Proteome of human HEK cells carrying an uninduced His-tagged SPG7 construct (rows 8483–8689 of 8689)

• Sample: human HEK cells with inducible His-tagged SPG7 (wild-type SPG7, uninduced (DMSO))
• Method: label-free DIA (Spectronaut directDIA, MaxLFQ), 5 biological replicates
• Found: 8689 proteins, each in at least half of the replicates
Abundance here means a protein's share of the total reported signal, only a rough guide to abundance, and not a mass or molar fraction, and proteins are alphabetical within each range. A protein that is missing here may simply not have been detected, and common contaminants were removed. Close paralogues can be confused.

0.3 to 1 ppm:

| symbol | accession | protein |
| --- | --- | --- |
| ACHE | P22303 | Acetylcholinesterase |
| ACOT11 | Q8WXI4 | Acyl-coenzyme A thioesterase 11 |
| ACSL6 | Q9UKU0 | Long-chain-fatty-acid--CoA ligase 6 |
| ACVR2B | Q13705 | Activin receptor type-2B |
| AMOT | Q4VCS5 | Angiomotin |
| ANKIB1 | Q9P2G1 | Ankyrin repeat and IBR domain-containing protein 1 |
| ANKRD6 | Q9Y2G4 | Ankyrin repeat domain-containing protein 6 |
| ARHGAP24 | Q8N264 | Rho GTPase-activating protein 24 |
| ARHGAP45 | Q92619 | Rho GTPase-activating protein 45 |
| ARHGEF3 | Q9NR81 | Rho guanine nucleotide exchange factor 3 |
| ARNT2 | Q9HBZ2 | Aryl hydrocarbon receptor nuclear translocator 2 |
| ASB13 | Q8WXK3 | Ankyrin repeat and SOCS box protein 13 |
| ATF4 | P18848 | Cyclic AMP-dependent transcription factor ATF-4 |
| ATP10D | Q9P241 | Phospholipid-transporting ATPase VD |
| ATP9B | O43861 | Probable phospholipid-transporting ATPase IIB |
| B4GALNT1 | Q00973 | Beta-1,4 N-acetylgalactosaminyltransferase 1 |
| BHLHE40 | O14503 | Class E basic helix-loop-helix protein 40 |
| BMP1 | P13497 | Bone morphogenetic protein 1 |
| BRF1 | Q92994 | Transcription factor IIIB 90 kDa subunit |
| BTBD3 | Q9Y2F9 | BTB/POZ domain-containing protein 3 |
| C6orf62 | Q9GZU0 | Uncharacterized protein C6orf62 |
| C8orf76 | Q96K31 | Uncharacterized protein C8orf76 |
| CAB39L | Q9H9S4 | Calcium-binding protein 39-like |
| CAMTA1 | Q9Y6Y1 | Calmodulin-binding transcription activator 1 |
| CCDC171 | Q6TFL3 | Coiled-coil domain-containing protein 171 |
| CCSAP | Q6IQ19 | Centriole, cilia and spindle-associated protein |
| CDH4 | P55283 | Cadherin-4 |
| CEP57L1 | Q8IYX8 | Centrosomal protein CEP57L1 |
| CHM | P24386 | Rab proteins geranylgeranyltransferase component A 1 |
| CKMT2 | P17540 | Creatine kinase S-type, mitochondrial |
| COX6A1 | P12074 | Cytochrome c oxidase subunit 6A1, mitochondrial |
| CRACDL | Q6NV74 | CRACD-like protein |
| CSRP1 | P21291 | Cysteine and glycine-rich protein 1 |
| CUX2 | O14529 | Homeobox protein cut-like 2 |
| DAAM2 | Q86T65 | Disheveled-associated activator of morphogenesis 2 |
| DENND1B | Q6P3S1 | DENN domain-containing protein 1B |
| DLX1 | P56177 | Homeobox protein DLX-1 |
| DNAJC14 | Q6Y2X3 | DnaJ homolog subfamily C member 14 |
| EFCAB11 | Q9BUY7 | EF-hand calcium-binding domain-containing protein 11 |
| EGFLAM | Q63HQ2 | Pikachurin |
| EMILIN2 | Q9BXX0 | EMILIN-2 |
| EZH1 | Q92800 | Histone-lysine N-methyltransferase EZH1 |
| FADS3 | Q9Y5Q0 | Fatty acid desaturase 3 |
| FAM13B | Q9NYF5 | Protein FAM13B |
| FEM1C | Q96JP0 | Protein fem-1 homolog C |
| FGF13 | Q92913 | Fibroblast growth factor 13 |
| FOXN3 | O00409 | Forkhead box protein N3 |
| FRMD4B | Q9Y2L6 | FERM domain-containing protein 4B |
| FZD8 | Q9H461 | Frizzled-8 |
| GABRB3 | P28472 | Gamma-aminobutyric acid receptor subunit beta-3 |
| GLS2 | Q9UI32 | Glutaminase liver isoform, mitochondrial |
| GPD1 | P21695 | Glycerol-3-phosphate dehydrogenase [NAD(+)], cytoplasmic |
| GTDC1 | Q4AE62 | tRNA-queuosine alpha-mannosyltransferase |
| HIPK1 | Q86Z02 | Homeodomain-interacting protein kinase 1 |
| HOXD10 | P28358 | Homeobox protein Hox-D10 |
| HSD17B6 | O14756 | 17-beta-hydroxysteroid dehydrogenase type 6 |
| INPP5J | Q15735 | Phosphatidylinositol 4,5-bisphosphate 5-phosphatase A |
| INTU | Q9ULD6 | Protein inturned |
| IRAK1BP1 | Q5VVH5 | Interleukin-1 receptor-associated kinase 1-binding protein 1 |
| ITGB3BP | Q13352 | Centromere protein R |
| KCTD21 | Q4G0X4 | BTB/POZ domain-containing protein KCTD21 |
| KDM7A | Q6ZMT4 | Lysine-specific demethylase 7A |
| KIF24 | Q5T7B8 | Kinesin-like protein KIF24 |
| KIT | P10721 | Mast/stem cell growth factor receptor Kit |
| KLF10 | Q13118 | Krueppel-like factor 10 |
| LIAT1 | Q6ZQX7 | Protein LIAT1 |
| LIN7B | Q9HAP6 | Protein lin-7 homolog B |
| LOC122526780 | A0A590UJ96 | Uncharacterized protein |
| MAML3 | Q96JK9 | Mastermind-like protein 3 |
| MATN2 | O00339 | Matrilin-2 |
| MBNL3 | Q9NUK0 | Muscleblind-like protein 3 |
| MCTP1 | Q6DN14 | Multiple C2 and transmembrane domain-containing protein 1 |
| MID2 | Q9UJV3 | Probable E3 ubiquitin-protein ligase MID2 |
| MME | P08473 | Neprilysin |
| MRRF | Q96E11 | Ribosome-recycling factor, mitochondrial |
| MXD4 | Q14582 | Max dimerization protein 4 |
| MYO3A | Q8NEV4 | Myosin-IIIa |
| NAA60 | Q9H7X0 | N-alpha-acetyltransferase 60 |
| NFKBIE | O00221 | NF-kappa-B inhibitor epsilon |
| NFKBIL1 | Q9UBC1 | NF-kappa-B inhibitor-like protein 1 |
| NLK | Q9UBE8 | Serine/threonine-protein kinase NLK |
| NUBP1 | P53384 | Cytosolic Fe-S cluster assembly factor NUBP1 |
| PADI2 | Q9Y2J8 | Protein-arginine deiminase type-2 |
| PDE11A | Q9HCR9 | Dual 3',5'-cyclic-AMP and -GMP phosphodiesterase 11A |
| PHLDA1 | Q8WV24 | Pleckstrin homology-like domain family A member 1 |
| PHLDA2 | Q53GA4 | Pleckstrin homology-like domain family A member 2 |
| PIM3 | Q86V86 | Serine/threonine-protein kinase pim-3 |
| PLCL1 | Q15111 | Inactive phospholipase C-like protein 1 |
| PLD2 | O14939 | Phospholipase D2 |
| POLN | Q7Z5Q5 | DNA polymerase nu |
| PPP4R4 | Q6NUP7 | Serine/threonine-protein phosphatase 4 regulatory subunit 4 |
| PREX1 | Q8TCU6 | Phosphatidylinositol 3,4,5-trisphosphate-dependent Rac exchanger 1 protein |
| PROS1 | P07225 | Vitamin K-dependent protein S |
| PROX1 | Q92786 | Prospero homeobox protein 1 |
| PTCD2 | Q8WV60 | Pentatricopeptide repeat-containing protein 2, mitochondrial |
| RARA | P10276 | Retinoic acid receptor alpha |
| RARG | P13631 | Retinoic acid receptor gamma |
| RASA3 | Q14644 | Ras GTPase-activating protein 3 |
| RBMXL1 | Q96E39 | RNA binding motif protein, X-linked-like-1 |
| RENBP | P51606 | N-acylglucosamine 2-epimerase |
| RIN3 | Q8TB24 | Ras and Rab interactor 3 |
| RNF19A | Q9NV58 | E3 ubiquitin-protein ligase RNF19A |
| RTL6 | Q6ICC9 | Retrotransposon Gag-like protein 6 |
| S1PR2 | O95136 | Sphingosine 1-phosphate receptor 2 |
| SEMA3A | Q14563 | Semaphorin-3A |
| SEMA4D | Q92854 | Semaphorin-4D |
| SKIDA1 | Q1XH10 | SKI/DACH domain-containing protein 1 |
| SLC2A6 | Q9UGQ3 | Solute carrier family 2, facilitated glucose transporter member 6 |
| SLC43A2 | Q8N370 | Large neutral amino acids transporter small subunit 4 |
| SLC44A2 | Q8IWA5 | Choline transporter-like protein 2 |
| SNPH | O15079 | Syntaphilin |
| SNX21 | Q969T3 | Sorting nexin-21 |
| SPATA7 | Q9P0W8 | Spermatogenesis-associated protein 7 |
| SPIN3 | Q5JUX0 | Spindlin-3 |
| STOX1 | Q6ZVD7 | Storkhead-box protein 1 |
| SUGCT | Q9HAC7 | Succinyl-CoA:glutarate CoA-transferase |
| TENM4 | Q6N022 | Teneurin-4 |
| TMEFF1 | Q8IYR6 | Tomoregulin-1 |
| TMEM11 | P17152 | Transmembrane protein 11, mitochondrial |
| TNFAIP8 | O95379 | Tumor necrosis factor alpha-induced protein 8 |
| TRAF3IP2 | O43734 | E3 ubiquitin ligase TRAF3IP2 |
| TRIM16 | O95361 | Tripartite motif-containing protein 16 |
| TRIM23 | P36406 | E3 ubiquitin-protein ligase TRIM23 |
| TRIM39 | Q9HCM9 | E3 ubiquitin-protein ligase TRIM39 |
| TRIM8 | Q9BZR9 | E3 ubiquitin-protein ligase TRIM8 |
| WWC1 | Q8IX03 | Protein KIBRA |
| ZMAT3 | Q9HA38 | Zinc finger matrin-type protein 3 |
| ZNF121 | P58317 | Zinc finger protein 121 |
| ZNF160 | Q9HCG1 | Zinc finger protein 160 |
| ZNF175 | Q9Y473 | Zinc finger protein 175 |
| ZNF254 | O75437 | Zinc finger protein 254 |
| ZNF343 | Q6P1L6 | Zinc finger protein 343 |
| ZNF35 | P13682 | Zinc finger protein 35 |
| ZNF44 | P15621 | Zinc finger protein 44 |
| ZNF440 | Q8IYI8 | Zinc finger protein 440 |
| ZNF513 | Q8N8E2 | Zinc finger protein 513 |
| ZNF527 | Q8NB42 | Zinc finger protein 527 |
| ZNF546 | Q86UE3 | Zinc finger protein 546 |
| ZNF562 | Q6V9R5 | Zinc finger protein 562 |
| ZNF57 | Q68EA5 | Zinc finger protein 57 |
| ZNF576 | Q9H609 | Zinc finger protein 576 |
| ZNF582 | Q96NG8 | Zinc finger protein 582 |
| ZNF589 | Q86UQ0 | Zinc finger protein 589 |
| ZNF678 | Q5SXM1 | Zinc finger protein 678 |
| ZNF697 | Q5TEC3 | Zinc finger protein 697 |
| ZNF708 | P17019 | Zinc finger protein 708 |
| ZNF740 | Q8NDX6 | Zinc finger protein 740 |
| ZNF791 | Q3KP31 | Zinc finger protein 791 |
| ZNF816 | Q0VGE8 | Zinc finger protein 816 |
| ZNF823 | P16415 | Zinc finger protein 823 |
| ZSCAN12 | O43309 | Zinc finger and SCAN domain-containing protein 12 |
| ZSCAN2 | Q7Z7L9 | Zinc finger and SCAN domain-containing protein 2 |
| ZSCAN20 | P17040 | Zinc finger and SCAN domain-containing protein 20 |

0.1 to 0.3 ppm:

| gene | protein id | protein name |
| --- | --- | --- |
| AHI1 | Q8N157 | Jouberin |
| AKNA | Q7Z591 | Microtubule organization protein AKNA |
| AKR1C2/AKR1C1 | P52895 | Aldo-keto reductase family 1 member C2 |
| AMPD3 | Q01432 | AMP deaminase 3 |
| ARMCX2 | Q7L311 | Armadillo repeat-containing X-linked protein 2 |
| ATP6V1G2 | O95670 | V-type proton ATPase subunit G 2 |
| BBS12 | Q6ZW61 | Chaperonin-containing T-complex member BBS12 |
| BICDL1 | Q6ZP65 | BICD family-like cargo adapter 1 |
| CENPO | Q9BU64 | Centromere protein O |
| CLEC3B | P05452 | Tetranectin |
| ENY2 | Q9NPA8 | Transcription and mRNA export factor ENY2 |
| FMNL1 | O95466 | Formin-like protein 1 |
| HAPLN3 | Q96S86 | Hyaluronan and proteoglycan link protein 3 |
| HBEGF | Q99075 | Proheparin-binding EGF-like growth factor |
| HYLS1 | Q96M11 | Centriolar and ciliogenesis-associated protein HYLS1 |
| INPP4B | O15327 | Inositol polyphosphate 4-phosphatase type II |
| INSM1 | Q01101 | Insulinoma-associated protein 1 |
| JPH3 | Q8WXH2 | Junctophilin-3 |
| LLPH | Q9BRT6 | Protein LLP homolog |
| MEMO1 | Q9Y316 | Protein MEMO1 |
| MTCL3 | Q5TF21 | Microtubule cross-linking factor 3 |
| NINL | Q9Y2I6 | Ninein-like protein |
| PGGHG | Q32M88 | Protein-glucosylgalactosylhydroxylysine glucosidase |
| PIAS3 | Q9Y6X2 | E3 SUMO-protein ligase PIAS3 |
| PRODH | O43272 | Proline dehydrogenase 1, mitochondrial |
| RAB30 | Q15771 | Ras-related protein Rab-30 |
| RNFT2 | Q96EX2 | E3 ubiquitin-protein ligase RNFT2 |
| RPL37 | P61927 | Large ribosomal subunit protein eL37 |
| SCAMP5 | Q8TAC9 | Secretory carrier-associated membrane protein 5 |
| SLC25A39 | Q9BZJ4 | Mitochondrial glutathione transporter SLC25A39 |
| SLC36A4 | Q6YBV0 | Neutral amino acid uniporter 4 |
| STAT4 | Q14765 | Signal transducer and activator of transcription 4 |
| SYTL2 | Q9HCH5 | Synaptotagmin-like protein 2 |
| TCF7L1 | Q9HCS4 | Transcription factor 7-like 1 |
| THRB | P10828 | Thyroid hormone receptor beta |
| TMCO3 | Q6UWJ1 | Transmembrane and coiled-coil domain-containing protein 3 |
| TRIM46 | Q7Z4K8 | Tripartite motif-containing protein 46 |
| TTC7A | Q9ULT0 | Tetratricopeptide repeat protein 7A |
| XBP1 | P17861 | X-box-binding protein 1 |
| ZCWPW1 | Q9H0M4 | Zinc finger CW-type PWWP domain protein 1 |
| ZFP62 | Q8NB50 | Zinc finger protein 62 homolog |
| ZNF222 | Q9UK12 | Zinc finger protein 222 |
| ZNF423 | Q2M1K9 | Zinc finger protein 423 |
| ZNF490 | Q9ULM2 | Zinc finger protein 490 |
| ZNF501 | Q96CX3 | Zinc finger protein 501 |
| ZNF606 | Q8WXB4 | Zinc finger protein 606 |
| ZNF675 | Q8TD23 | Zinc finger protein 675 |
| ZNF784 | Q8NCA9 | Zinc finger protein 784 |

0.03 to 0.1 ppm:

| gene name | accession | description |
| --- | --- | --- |
| B2M | P61769 | Beta-2-microglobulin |
| MARVELD3 | Q96A59 | MARVEL domain-containing protein 3 |
| NTN1 | O95631 | Netrin-1 |
| RAPGEF5 | Q92565 | Rap guanine nucleotide exchange factor 5 |
| TC2N | Q8N9U0 | Tandem C2 domains nuclear protein |
| ZNF33A | Q06730 | Zinc finger protein 33A |